# RPA2 Uncharacterized protein in Sus scrofa

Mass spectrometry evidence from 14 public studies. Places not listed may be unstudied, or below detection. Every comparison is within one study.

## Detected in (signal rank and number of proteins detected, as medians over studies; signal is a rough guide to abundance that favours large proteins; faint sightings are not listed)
- peripheral blood mononuclear cells: #1100 of 2800 (1 study)
- liver: #1700 of 5600 (1 study)
- pancreatic ductal organoids: #2200 of 8300 (1 study)
- lung: #1900 of 4600 (1 study)
- lung lower lobe: #1800 of 3200 (1 study)
- granulosa cells: #2100 of 4300 (1 study)
- lung: #2600 of 6100 (1 study)
- lung upper lobe: #1800 of 2900 (1 study)
- cecum: #2100 of 3500 (1 study)
- stomach pylorus: #2000 of 3000 (1 study)
- endometrium: #2600 of 5100 (1 study)
- right atrium: #2700 of 5200 (1 study)
- cerebral cortex: #2600 of 4600 (1 study)
- duodenum: #2300 of 3500 (1 study)
- jejunum: #2300 of 3500 (1 study)
- pancreas: #3400 of 6500 (2 studies, 2300 to 4400)
- left atrium: #3000 of 5200 (1 study)
- pituitary gland: #3400 of 6400 (1 study)
- right ventricle: #3000 of 5000 (1 study)
- left ventricle: #3100 of 5000 (1 study)
- caudate nucleus: #3600 of 5100 (1 study)